# Drosophila melanogaster Hnf4 Transcription factor HNF-4 homolog

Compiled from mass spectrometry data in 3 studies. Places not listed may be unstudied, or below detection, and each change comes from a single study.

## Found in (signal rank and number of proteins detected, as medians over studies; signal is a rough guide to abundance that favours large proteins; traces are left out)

- larva; no. 2800 of 5000 (1 study)

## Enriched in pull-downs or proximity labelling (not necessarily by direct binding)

- meta-loop anchor L34_A39 DNA vs control DNA pull-down — DNA pull-downs of in vitro assembled chromatin from Drosophila melanogaster embryo extract incubated with adult head nuclear extract — 2.7-fold (n=3)

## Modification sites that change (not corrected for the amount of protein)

- K697 SUMOylation (diGly remnant on lysine) (P49866): 6xHis-SUMO-TR pull-down vs wild-type control pull-down — ovaries of adult Drosophila melanogaster, Ni-affinity purified and K-GG enriched — quantified only in His-SUMO (n=3)